**Polar metabolites in human MCF7 breast cancer cells with PIK3CA E545K versus an isogenic wild-type line**

PIK3CA E545K is an activating helical-domain mutation in the catalytic subunit of PI3K that increases AKT–mTOR signalling. MCF7 cells naturally carry E545K. In this comparison an isogenic MCF7 line with wild-type PIK3CA was measured alongside its E545K mutant counterpart by targeted HILIC LC-MS of about fifty polar metabolites.

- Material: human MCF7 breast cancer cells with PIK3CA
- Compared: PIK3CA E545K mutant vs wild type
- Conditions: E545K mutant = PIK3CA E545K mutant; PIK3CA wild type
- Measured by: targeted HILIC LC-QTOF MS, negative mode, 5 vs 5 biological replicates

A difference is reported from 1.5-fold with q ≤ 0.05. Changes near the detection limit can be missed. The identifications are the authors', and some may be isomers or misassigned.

Of 43 compounds compared, 3 were higher and 13 lower in “E545K mutant” than in “PIK3CA wild type”.

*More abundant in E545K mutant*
- Asparagine  2.8-fold, 5/5 agree, q=4e-06
- Uracil  2.3-fold, 5/5 agree, q=0.002
- Uric acid  1.5-fold, 5/5 agree, q=0.02

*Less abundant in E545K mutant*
- 2-Oxoglutaric acid  7.2-fold, 5/5 agree, q=4e-06
- Alanine  3.3-fold, 5/5 agree, q=0.0005
- Methionine  2.6-fold, 5/5 agree, q=0.02
- Aspartic acid  2.3-fold, 5/5 agree, q=4e-06
- Proline  2.2-fold, 5/5 agree, q=6e-06
- Succinic acid  2.1-fold, 5/5 agree, q=0.003
- Taurine  2-fold, 5/5 agree, q=1e-05
- Glutamic acid  1.9-fold, 5/5 agree, q=9e-06
- Creatine  1.9-fold, 5/5 agree, q=7e-05
- Arginine  1.8-fold, 5/5 agree, q=0.0004
- Ornithine  1.8-fold, 5/5 agree, q=0.0008
- GABA  1.7-fold, 5/5 agree, q=7e-05
- Citrulline  1.6-fold, 5/5 agree, q=0.009

Most of the changes are decreases in the E545K cells, and they centre on glutamine-derived carbon and nitrogen. 2-Oxoglutarate falls most sharply, and succinate, glutamate, aspartate, alanine and proline are also lower. The urea-cycle-related amino acids arginine, ornithine and citrulline decline as well, while asparagine and uracil rise; because the two lines are separately derived, part of the difference may be clonal rather than due to the mutation itself.